**Danio rerio plxnb2a.1 (Plexin b2a) [F1QBC0]**

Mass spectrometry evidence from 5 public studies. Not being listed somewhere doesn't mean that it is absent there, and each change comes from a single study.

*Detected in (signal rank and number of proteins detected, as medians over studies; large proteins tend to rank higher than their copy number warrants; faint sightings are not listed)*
* gastrointestinal tract: rank 410 of 1700 (1 study)
* sperm: rank 1200 of 4700 (1 study)
* liver: rank 1500 of 5200 (1 study)
* PAC2 cells: rank 2100 of 6400 (1 study)
* embryo: rank 2200 of 3800 (1 study)

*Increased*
* day 28 (late stationary phase) vs day 4 (early exponential phase), in zebrafish PAC2 embryonic cell line cultured cells: 1.6× (n=3)